**Homo sapiens Phosphatidylinositol 4,5-bisphosphate 3-kinase catalytic subunit gamma isoform (PIK3CG)**

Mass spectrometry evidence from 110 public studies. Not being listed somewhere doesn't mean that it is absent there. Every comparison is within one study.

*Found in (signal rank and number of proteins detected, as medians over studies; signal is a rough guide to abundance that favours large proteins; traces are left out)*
• iPSC-derived microglia	no. 1300 of 6700 (2 studies, 560 to 2100)
• blood platelets	no. 980 of 3700 (2 studies, 800 to 1200)
• OCI-AML3 cells	no. 1300 of 4300 (3 studies, 1100 to 2200)
• OCI-Ly1 cells	no. 1700 of 7900 (1 study)
• platelets	no. 1200 of 3500 (5 studies, 730 to 1800)
• iPSC-derived macrophages	no. 1700 of 7200 (2 studies, 1300 to 2200)
• RS4;11 cells	no. 1600 of 5800 (1 study)
• intermediate monocytes	no. 1500 of 4100 (1 study)
• NALM-6 cells	no. 2100 of 8100 (1 study)
• peripheral blood mononuclear cells	no. 1900 of 6300 (3 studies, 1300 to 4100)
• NCI-H2030 cells	no. 1900 of 6200 (1 study)
• ML-2 cells	no. 1900 of 5800 (1 study)
• adipose tissue mast cells	no. 1300 of 3000 (1 study)
• mature monocyte-derived dendritic cells (Homo sapiens with human herpesvirus 2)	no. 1600 of 3800 (1 study)
• OCI-AML2 cells	no. 1900 of 5200 (2 studies, 1800 to 2000)
• skin mast cells	no. 1500 of 2900 (1 study)
• THP-1 macrophages (Homo sapiens with Vaccinia virus)	no. 2300 of 7200 (1 study)
• thyroid	no. 1200 of 1900 (1 study)
• TEX cells	no. 2300 of 6800 (1 study)
• mature monocyte-derived dendritic cells	no. 1800 of 3800 (1 study)
• U937 cells	no. 2300 of 5800 (5 studies, 2100 to 2700)
• monocyte-derived mature dendritic cells (Homo sapiens with Human alphaherpesvirus 2)	no. 1900 of 3900 (1 study)
• MM6 cells	no. 2500 of 5900 (1 study)
• MOLT-4 cells	no. 2300 of 5000 (1 study)
• monocyte-derived macrophages	no. 2500 of 5700 (4 studies, 1500 to 3400)
• blood neutrophils	no. 2100 of 4000 (7 studies, 930 to 2800)
• NB4 cells	no. 2300 of 4900 (2 studies, 1800 to 2800)
• KBM-7 cells	no. 2900 of 7500 (1 study)
• CD34+ hematopoietic stem/progenitor cells	no. 2800 of 7000 (1 study)
• K562 cells	no. 2900 of 7300 (11 studies, middle half 2200 to 4100)
• EOL-1 cells	no. 2700 of 5900 (1 study)
• SIG-M5 cells	no. 2700 of 5800 (1 study)
• PLB-985 cells	no. 2700 of 5900 (1 study)
• Mono-Mac-6 cells	no. 2800 of 6000 (1 study)
• U1 cells (Homo sapiens with Human immunodeficiency virus 1)	no. 2900 of 6400 (1 study)
• PL-21 cells	no. 2800 of 5700 (1 study)
• mature monocyte-derived dendritic cells (Homo sapiens with human herpesvirus 1)	no. 2300 of 3800 (1 study)
• monocyte-derived mature dendritic cells	no. 2300 of 3900 (1 study)
• MM.1S cells	no. 3100 of 6400 (4 studies, 1600 to 3600)
• T-REx-293 cells	no. 3600 of 8900 (1 study)
• OCI-AML5 cells	no. 3000 of 5900 (1 study)
• neutrophils	no. 2500 of 4100 (2 studies, 2200 to 2800)
• THP-1 cells	no. 3000 of 6000 (4 studies, 1900 to 3800)
• UT-7 cells	no. 3000 of 5900 (1 study)
• HL-60 cells	no. 3000 of 5700 (1 study)
• lung tumor	no. 3300 of 6800 (2 studies, 3000 to 3600)
• T cells	no. 2900 of 5100 (1 study)
• monocyte-derived mature dendritic cells (Homo sapiens with Human alphaherpesvirus 1)	no. 2600 of 3900 (1 study)
• microglia	no. 3500 of 7200 (1 study)
• skin-derived mast cells	no. 2700 of 4100 (1 study)
• MEG-01 cells	no. 3700 of 7400 (1 study)
• CD8+ CAR-T cells	no. 3500 of 6400 (1 study)
• Kasumi-1 cells	no. 3100 of 5000 (2 studies, 2800 to 3400)
• Jurkat cells	no. 3800 of 7600 (6 studies, 2600 to 5900)
• leukemic stem/progenitor cells	no. 3900 of 7800 (1 study)
• Ramos cells	no. 3300 of 5500 (2 studies, 3000 to 3600)
• NCI-H929 cells	no. 4200 of 8500 (1 study)
• pelvis	no. 3300 of 5400 (1 study)
• MOLM-13 cells	no. 4000 of 7600 (2 studies, 2600 to 5400)
• Ewing sarcoma cells	no. 3900 of 7300 (1 study)
• liver metastasis	no. 3900 of 7000 (1 study)
• CD4+ T cells	no. 4200 of 7700 (2 studies, 3600 to 4800)
• A673 cells	no. 3800 of 6300 (1 study)
• pleura	no. 3600 of 5500 (1 study)
• RC-K8 cells	no. 4300 of 7800 (1 study)
• KG-1 cells	no. 3800 of 6000 (1 study)
• mobilized peripheral blood CD34+ cells	no. 4500 of 8300 (1 study)
• skull	no. 3500 of 5100 (1 study)
• AML cells	no. 3900 of 6000 (3 studies, 3400 to 3900)
• MV4-11 cells	no. 4200 of 6700 (3 studies, 2900 to 4900)
• lymphoma cell lines	no. 5000 of 9100 (1 study)
• JJN-3 cells	no. 5000 of 8400 (1 study)
• pericytes (Homo sapiens with Severe acute respiratory syndrome coronavirus 2)	no. 4400 of 6500 (1 study)
• synovial membrane	no. 4600 of 7000 (1 study)
• HMy2.C1R cells	no. 5200 of 7700 (1 study)
• mesenchymal stem cells	no. 5200 of 7500 (1 study)

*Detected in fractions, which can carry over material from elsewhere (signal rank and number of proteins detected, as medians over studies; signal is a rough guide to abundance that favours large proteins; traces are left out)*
• blood plasma, depleted of abundant proteins	no. 280 of 2600 (2 studies, 51 to 510)

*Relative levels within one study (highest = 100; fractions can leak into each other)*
• haematopoietic and lymphoid cancer cell lines 100, endometrium cancer cell lines 25, soft tissue cancer cell lines 21, central nervous system cancer cell lines 17, down to bone cancer cell lines 17
• OCI-AML3 cells 100, RS4;11 cells 52, OCI-AML2 cells 47, ML-2 cells 44, down to HEL92.1.7 cells 1
• TALL-104 cells 100, SUP-B15 cells 99, MHH-CALL-4 cells 96, Kasumi-10 cells 89, down to BE-13 cells 25
• NOMO-1 cells 100, K562 cells 70, MOLM-16 cells 23

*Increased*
• ITM2B knockdown vs control — migrasomes purified from human 786-O renal carcinoma cells — 1.5x (n=3)
• interferon gamma vs untreated — cultured human brain endothelial cells — 2.1x (n=3)
• 14 days on 3D PDMS scaffolds vs day 0 — CD34-positive hematopoietic stem cells from mobilized peripheral blood of healthy donors, expanded in vitro — 1.6x (n=4)
• ATRA (10 µM, 72 h) vs no ATRA, wild type — human HL-60 cells — quantified only in WT 72 h ATRA (n=2)
• IL-4 (48 h) vs untreated — macrophages differentiated from human induced pluripotent stem cells — 2x (n=3)
• M1 macrophages vs monocytes — monocyte-derived myeloid cells from healthy human blood donors vs monocytes from healthy human blood donors — 1.8x (n=3)
• 100 nM carfilzomib (4 h) vs DMSO — human OPM2 multiple myeloma cells — 4.2x (n=3)
• day 3 vs day 0 of neuronal induction, 2D culture — human ReNcell neural stem cells differentiated into neurons — 1.9x (n=2)
• day 8 vs day 0 of neuronal induction, 2D culture — human ReNcell neural stem cells differentiated into neurons — 2.5x (n=2)
• day 18 vs day 0 of neuronal induction, 2D culture — human ReNcell neural stem cells differentiated into neurons — 1.7x (n=2)
• day 8 vs day 0 of neuronal induction, 3D culture — human ReNcell neural stem cells differentiated into neurons — 2x (n=2)
• day 18 vs day 0 of neuronal induction, 3D culture — human ReNcell neural stem cells differentiated into neurons — 1.6x (n=2)

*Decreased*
• EBV infection (7 days) vs uninfected — primary B cells isolated from human peripheral blood and cultured — 1.4x (n=3)
• EBV infection (14 days) vs uninfected — primary B cells isolated from human peripheral blood and cultured — 1.4x (n=3)
• IFNγ plus LPS vs IL-4 (48 h) — macrophages differentiated from human induced pluripotent stem cells — 1.9x (n=3)
• activation for 6 h vs unstimulated — human Jurkat T cells — 1.5x (n=3)
• imatinib-resistant ImR vs parental K562, both drug-free — human K562 chronic myeloid leukemia cells and their imatinib-resistant derivative ImR — 1.6x (n=4)
• E14 (1 µM, 18 h) vs DMSO — human MM.1S multiple myeloma cells — 1.9x (n=4)
• CAF-induced MDSC vs immature dendritic cells — monocyte-derived myeloid cells from healthy human blood donors — 1.9x (n=3)
• DOT1L inhibitor plus EZH2 inhibitor vs DMSO — human OCI-Ly18 diffuse large B cell lymphoma cells — 1.5x (n=4)
• reconditioning with whole blood vs decellularized — tissue-engineered human veins — 1.7x (n=15)

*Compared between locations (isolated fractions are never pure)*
• nucleus vs cytosol, resting cells — Homo sapiens CD4+ T cells — 2.4x lower (n=3)
• membrane/organelle fraction vs cytosol, resting cells — Homo sapiens CD4+ T cells — 1.7x lower (n=3)

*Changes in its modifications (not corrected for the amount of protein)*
• S31 phosphorylation (P48736): SCF (8 min) vs untreated — human skin-derived mast cells cultured from skin — quantified only in SCF 8 min (n=3)
• S449 phosphorylation (P48736): lipid-tethered Siglec-9 glycopolypeptide vs vehicle, both with LPS for 5 min — CMAS knockout THP-1 macrophages stimulated with LPS — 1.9x higher (n=3)